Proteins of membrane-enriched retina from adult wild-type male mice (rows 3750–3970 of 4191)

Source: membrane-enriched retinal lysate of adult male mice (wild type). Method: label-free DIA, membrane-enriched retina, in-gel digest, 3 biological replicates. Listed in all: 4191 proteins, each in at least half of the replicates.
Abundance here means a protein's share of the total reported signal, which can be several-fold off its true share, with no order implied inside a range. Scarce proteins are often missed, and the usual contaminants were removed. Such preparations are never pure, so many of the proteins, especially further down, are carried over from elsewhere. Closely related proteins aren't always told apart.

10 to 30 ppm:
Gene	Protein name	Known location
Abcd2	ATP-binding cassette sub-family D member 2	peroxisome
Abcf3	ATP-binding cassette sub-family F member 3	
Abhd17b	Alpha/beta hydrolase domain-containing protein 17B	cell membrane and recycling endosome membrane
Adam9	Disintegrin and metalloproteinase domain-containing protein 9	cell membrane
Adra2a	Alpha-2A adrenergic receptor	cell membrane
Agap2	Arf-GAP with GTPase, ANK repeat and PH domain-containing protein 2	cytoplasm and nucleus
Angel2	Protein angel homolog 2	
Ankfy1	Rabankyrin-5	cytoplasm and endosome membrane
Ankh	Mineralization regulator ANKH	cell membrane
Ankle2	Ankyrin repeat and LEM domain-containing protein 2	endoplasmic reticulum
Ankrd26	Ankyrin repeat domain-containing protein 26	cytoplasm and cytosol
Antkmt	Adenine nucleotide translocase lysine N-methyltransferase	mitochondrion
Antxr1	Anthrax toxin receptor 1	cell membrane and cell projection
Arhgap5	Rho GTPase-activating protein 5	cytoplasm and cell membrane
Arid1a	AT-rich interactive domain-containing protein 1A	nucleus
Arid1b	AT-rich interactive domain-containing protein 1B	nucleus
Armcx2	Armadillo repeat-containing X-linked protein 2	mitochondrion
Armcx3	Armadillo repeat-containing X-linked protein 3	mitochondrion and cytoplasm
As3mt	Arsenite methyltransferase	cytoplasm and cytosol
Asic4	Acid-sensing ion channel 4	cell membrane
Atf7ip	Activating transcription factor 7-interacting protein 1	nucleus
Blvrb	Flavin reductase (NADPH)	cytoplasm
C2cd2	C2 domain-containing protein 2	membrane
Cactin	Splicing factor Cactin	nucleus and cytoplasm
Calb1	Calbindin	
Camlg	Guided entry of tail-anchored proteins factor CAMLG	endoplasmic reticulum
Camsap2	Calmodulin-regulated spectrin-associated protein 2	cytoplasm and cytoskeleton
Camsap3	Calmodulin-regulated spectrin-associated protein 3	cytoplasm and cytoskeleton
Capns1	Calpain small subunit 1	cytoplasm and cell membrane
Cdk13	Cyclin-dependent kinase 13	nucleus
Cemip2	Cell surface hyaluronidase	cell membrane
Cep78	Centrosomal protein of 78 kDa	cytoplasm and cytoskeleton
Chst2	Carbohydrate sulfotransferase 2	Golgi
Clec16a	Protein CLEC16A	endosome membrane and lysosome
Clmn	Calmin	membrane and cytoplasm
Clptm1l	Lipid scramblase CLPTM1L	endoplasmic reticulum
Crkl	Crk-like protein	
Crot	Peroxisomal carnitine O-octanoyltransferase	peroxisome
Csad	Cysteine sulfinic acid decarboxylase	
Ctc1	CST complex subunit CTC1	nucleus and chromosome
Ctdp1	RNA polymerase II subunit A C-terminal domain phosphatase	nucleus and cytoplasm
Cyrib	CYFIP-related Rac1 interactor B	membrane and mitochondrion
Daglb	Diacylglycerol lipase-beta	cell membrane
Ddx41	Probable ATP-dependent RNA helicase DDX41	nucleus and cytoplasm
Dennd1a	DENN domain-containing protein 1A	cytoplasmic vesicle and clathrin-coated vesicle membrane
Dgcr8	Microprocessor complex subunit DGCR8	nucleus and nucleolus
Dgkq	Diacylglycerol kinase theta	cytoplasm and cytosol
Dis3l2	DIS3-like exonuclease 2	cytoplasm and p-body
Dock2	Dedicator of cytokinesis protein 2	endomembrane system and cytoplasm
Dpp4	Dipeptidyl peptidase 4	secreted and cell membrane
Dusp3	Dual specificity protein phosphatase 3	nucleus and cytoplasm
Edrf1	Erythroid differentiation-related factor 1	nucleus
Emsy	BRCA2-interacting transcriptional repressor EMSY	nucleus
Enpp6	Glycerophosphocholine cholinephosphodiesterase ENPP6	cell membrane
Ercc2	General transcription and DNA repair factor IIH helicase subunit XPD	nucleus and cytoplasm
Exoc5	Exocyst complex component 5	cytoplasm and midbody
Fads3	Fatty acid desaturase 3	endoplasmic reticulum
Fbxo22	F-box only protein 22	cytoplasm and myofibril
Fbxo7	F-box only protein 7	cytoplasm and nucleus
Fgf2	Fibroblast growth factor 2	secreted and nucleus
Fhod3	FH1/FH2 domain-containing protein 3	cytoplasm and cytoskeleton
Fibp	Acidic fibroblast growth factor intracellular-binding protein	nucleus and endomembrane system
Flt1	Vascular endothelial growth factor receptor 1	cell membrane and endosome
Fn3k	Fructosamine-3-kinase	
Galnt7	N-acetylgalactosaminyltransferase 7	Golgi
Ganc	Neutral alpha-glucosidase C	
Gatad2a	Transcriptional repressor p66 alpha	nucleus and chromosome
Gclc	Glutamate--cysteine ligase catalytic subunit	
Ghdc	GH3 domain-containing protein	endoplasmic reticulum and nucleus
Gnpat	Dihydroxyacetone phosphate acyltransferase	peroxisome
Gpatch1	G patch domain-containing protein 1	
Gpr180	Integral membrane protein GPR180	membrane
Grik2	Glutamate receptor ionotropic, kainate 2	cell membrane and postsynaptic cell membrane
Gstk1	Glutathione S-transferase kappa 1	mitochondrion
Gtf3c1	General transcription factor 3C polypeptide 1	nucleus
Hdac2	Histone deacetylase 2	nucleus and cytoplasm
Htra1	Serine protease HTRA1	cell membrane and secreted
Inpp5f	Phosphatidylinositide phosphatase SAC2	membrane and clathrin-coated pit
Ints4	Integrator complex subunit 4	nucleus and cytoplasm
Ints6	Integrator complex subunit 6	nucleus and chromosome
Iqsec2	IQ motif and SEC7 domain-containing protein 2	cytoplasm
Irf2bp1	Interferon regulatory factor 2-binding protein 1	nucleus
Islr2	Immunoglobulin superfamily containing leucine-rich repeat protein 2	cell membrane
Itga5	Integrin alpha-5	cell membrane and cell junction
Kank2	KN motif and ankyrin repeat domain-containing protein 2	cytoplasm and mitochondrion
Kcnab3	Voltage-gated potassium channel subunit beta-3	cytoplasm
Kif3b	Kinesin-like protein KIF3B	cytoplasm and cytoskeleton
Ldah	Lipid droplet-associated hydrolase	lipid droplet and endoplasmic reticulum
Lonp2	Lon protease homolog 2, peroxisomal	peroxisome
Lpcat4	Lysophospholipid acyltransferase LPCAT4	endoplasmic reticulum
Manf	Mesencephalic astrocyte-derived neurotrophic factor	secreted and endoplasmic reticulum
Map4k5	Mitogen-activated protein kinase kinase kinase kinase 5	cytoplasm
Mapre1	Microtubule-associated protein RP/EB family member 1	cytoplasm and cytoskeleton
Mast1	Microtubule-associated serine/threonine-protein kinase 1	cell membrane and cytoplasm
Mcf2l	Guanine nucleotide exchange factor DBS	cytoplasm and cell membrane
Med1	Mediator of RNA polymerase II transcription subunit 1	nucleus
Med23	Mediator of RNA polymerase II transcription subunit 23	nucleus
Mov10	Putative helicase MOV-10	cytoplasm and p-body
Mpv17	Mitochondrial inner membrane protein Mpv17	mitochondrion
Mrpl45	Large ribosomal subunit protein mL45	mitochondrion
Mrps35	Small ribosomal subunit protein mS35	mitochondrion
Mtus2	Microtubule-associated tumor suppressor candidate 2 homolog	cytoplasm and cytoskeleton
Mul1	Mitochondrial ubiquitin ligase activator of NFKB 1	mitochondrion and peroxisome
Myadm	Myeloid-associated differentiation marker	membrane
Ndufaf7	Protein arginine methyltransferase NDUFAF7, mitochondrial	mitochondrion
Necab2	N-terminal EF-hand calcium-binding protein 2	cytoplasm and cell projection
Nelfa	Negative elongation factor A	nucleus
Nit1	Deaminated glutathione amidase	mitochondrion and cytoplasm
Nmnat3	Nicotinamide/nicotinic acid mononucleotide adenylyltransferase 3	mitochondrion
Nos1	Nitric oxide synthase 1	cell membrane and sarcolemma
Nos1ap	Carboxyl-terminal PDZ ligand of neuronal nitric oxide synthase protein	cell projection and filopodium
Npepl1	Probable aminopeptidase NPEPL1	
Nploc4	Nuclear protein localization protein 4 homolog	cytoplasm and cytosol
Nubpl	Iron-sulfur cluster transfer protein NUBPL	mitochondrion
Nup107	Nuclear pore complex protein Nup107	nucleus and nuclear pore complex
Olfm2	Noelin-2	secreted and synapse
Optn	Optineurin	cytoplasm and perinuclear region
P33monox	Putative monooxygenase p33MONOX	cytoplasm
Parp1	Poly [ADP-ribose] polymerase 1	chromosome and nucleus
Pcp2	Purkinje cell protein 2	
Pdcd11	Protein RRP5 homolog	nucleus and nucleolus
Pik3ca	Phosphatidylinositol 4,5-bisphosphate 3-kinase catalytic subunit alpha isoform	
Plxna3	Plexin-A3	cell membrane
Pnp	Purine nucleoside phosphorylase	cytoplasm
Ppif	Peptidyl-prolyl cis-trans isomerase F, mitochondrial	mitochondrion
Ppil2	RING-type E3 ubiquitin-protein ligase PPIL2	nucleus
Prdm8	PR domain zinc finger protein 8	nucleus
Prickle1	Prickle-like protein 1	nucleus and cytoplasm
Psme2	Proteasome activator complex subunit 2	
Ptprj	Receptor-type tyrosine-protein phosphatase eta	cell membrane and cell projection
Pwp2	Periodic tryptophan protein 2 homolog	nucleus and nucleolus
Rab11fip2	Rab11 family-interacting protein 2	cell membrane and recycling endosome membrane
Rabgef1	Rab5 GDP/GTP exchange factor	cytoplasm and early endosome
Rae1	mRNA export factor	cytoplasm and nucleus
Ralbp1	RalA-binding protein 1	cell membrane and cytoplasm
Rbbp5	Retinoblastoma-binding protein 5	nucleus
Rbpms2	RNA-binding protein with multiple splicing 2	cytoplasm and nucleus
Rgl3	Ral guanine nucleotide dissociation stimulator-like 3	
Ric8b	Chaperone Ric-8B	cytoplasm and cell cortex
Rnf123	E3 ubiquitin-protein ligase RNF123	cytoplasm
Rnf170	E3 ubiquitin-protein ligase RNF170	endoplasmic reticulum
Rp2	Protein XRP2	cell membrane and cell projection
Rpap3	RNA polymerase II-associated protein 3	
Rpf2	Ribosome production factor 2 homolog	nucleus and nucleolus
Rrp8	Ribosomal RNA-processing protein 8	nucleus and nucleolus
Rufy1	RUN and FYVE domain-containing protein 1	early endosome membrane
Rundc3b	RUN domain-containing protein 3B	
Samhd1	Deoxynucleoside triphosphate triphosphohydrolase SAMHD1	nucleus and chromosome
Scap	Sterol regulatory element-binding protein cleavage-activating protein	endoplasmic reticulum and Golgi
Scn1a	Sodium channel protein type 1 subunit alpha	cell membrane
Sdf2	Stromal cell-derived factor 2	secreted
Sec14l2	SEC14-like protein 2	cytoplasm and nucleus
Sema4d	Semaphorin-4D	cell membrane
Senp3	Sentrin-specific protease 3	nucleus and nucleolus
Sh3bp4	SH3 domain-binding protein 4	membrane and clathrin-coated pit
Shisa8	Protein shisa-8	membrane
Sik3	Serine/threonine-protein kinase SIK3	cytoplasm
Skic8	Superkiller complex protein 8	nucleus and cytoplasm
Skt	Sickle tail protein	cytoplasm and cytoskeleton
Slc25a40	Mitochondrial glutathione transporter SLC25A40	mitochondrion
Slc30a6	Zinc transporter 6	Golgi
Slc38a10	Solute carrier family 38 member 10	membrane
Slc4a2	Anion exchange protein 2	apical cell membrane and basolateral cell membrane
Slc4a4	Electrogenic sodium bicarbonate cotransporter 1	basolateral cell membrane and cell membrane
Slit2	Slit homolog 2 protein	secreted
Smarca4	SWI/SNF-related matrix-associated actin-dependent regulator of chromatin subfamily A member 4	nucleus
Smc5	Structural maintenance of chromosomes protein 5	nucleus and chromosome
Smg6	Telomerase-binding protein EST1A	nucleus and nucleolus
Smpd4	Sphingomyelin phosphodiesterase 4	endoplasmic reticulum and Golgi
Snx17	Sorting nexin-17	cytoplasm and early endosome
Sparcl1	SPARC-like protein 1	secreted and extracellular space
Sqle	Squalene monooxygenase	microsome membrane and endoplasmic reticulum
Ssbp1	Single-stranded DNA-binding protein, mitochondrial	mitochondrion
Stk24	Serine/threonine-protein kinase 24	cytoplasm and nucleus
Sybu	Syntabulin	Golgi
Syngap1	Ras/Rap GTPase-activating protein SynGAP	membrane and synapse
Synpo2	Synaptopodin-2	nucleus and cytoplasm
Szt2	KICSTOR complex protein SZT2	lysosome and peroxisome
Taok1	Serine/threonine-protein kinase TAO1	cytoplasm
Tbc1d8b	TBC1 domain family member 8B	cytoplasm and cytosol
Tbcel	Tubulin-specific chaperone cofactor E-like protein	cytoplasm and cytoskeleton
Thumpd1	THUMP domain-containing protein 1	
Tmem132a	Transmembrane protein 132A	Golgi and endoplasmic reticulum
Toe1	Target of EGR1 protein 1	nucleus and nucleolus
Tpbgl	Trophoblast glycoprotein-like	membrane
Tprkb	EKC/KEOPS complex subunit Tprkb	cytoplasm and cytosol
Trpv2	Transient receptor potential cation channel subfamily V member 2	cell membrane and cytoplasm
Ttc21b	Tetratricopeptide repeat protein 21B	cytoplasm and cytoskeleton
Tut7	Terminal uridylyltransferase 7	cytoplasm
Unc79	Protein unc-79 homolog	cell membrane
Upf2	Regulator of nonsense transcripts 2	cytoplasm and perinuclear region
Use1	Vesicle transport protein USE1	endoplasmic reticulum
Usp11	Ubiquitin carboxyl-terminal hydrolase 11	nucleus and cytoplasm
Usp15	Ubiquitin carboxyl-terminal hydrolase 15	cytoplasm and nucleus
Usp30	Ubiquitin carboxyl-terminal hydrolase 30	mitochondrion
Vamp7	Vesicle-associated membrane protein 7	cytoplasmic vesicle and secretory vesicle membrane
Vkorc1l1	Vitamin K epoxide reductase complex subunit 1-like protein 1	endoplasmic reticulum
Vps25	Vacuolar protein-sorting-associated protein 25	cytoplasm and endosome membrane
Washc2	WASH complex subunit 2	early endosome membrane and cell membrane
Wdr20	WD repeat-containing protein 20	cytoplasm and nucleus
Wdr59	GATOR2 complex protein WDR59	lysosome
Wdr82	WD repeat-containing protein 82	nucleus and chromosome
Whrn	Whirlin	cytoplasm and cell projection
Wwc2	Protein WWC2	cytoplasm and cytosol
Znf598	E3 ubiquitin-protein ligase ZNF598	cytoplasm and cytosol

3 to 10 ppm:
Symbol	Protein	Known location
Arhgef40	Rho guanine nucleotide exchange factor 40	cytoplasm
Armc6	Armadillo repeat-containing protein 6	
Ccm2	Cerebral cavernous malformations protein 2 homolog	cytoplasm
Cep170b	Centrosomal protein of 170 kDa protein B	cytoplasm and cytoskeleton
Ddx47	Probable ATP-dependent RNA helicase DDX47	nucleus and nucleolus
Ece1	Endothelin-converting enzyme 1	cell membrane
Enpp5	Ectonucleotide pyrophosphatase/phosphodiesterase family member 5	secreted and membrane
Epn2	Epsin-2	cytoplasm
Fzd7	Frizzled-7	cell membrane and endosome membrane
Grin2b	Glutamate receptor ionotropic, NMDA 2B	cell membrane and postsynaptic cell membrane
Hspg2	Basement membrane-specific heparan sulfate proteoglycan core protein	secreted and extracellular space
Mapk8ip2	C-Jun-amino-terminal kinase-interacting protein 2	cytoplasm
Nol11	Nucleolar protein 11	nucleus and nucleolus
Pdpn	Podoplanin	membrane and cell projection
Snx18	Sorting nexin-18	endomembrane system and endosome membrane
Txndc16	Thioredoxin domain-containing protein 16	secreted and endoplasmic reticulum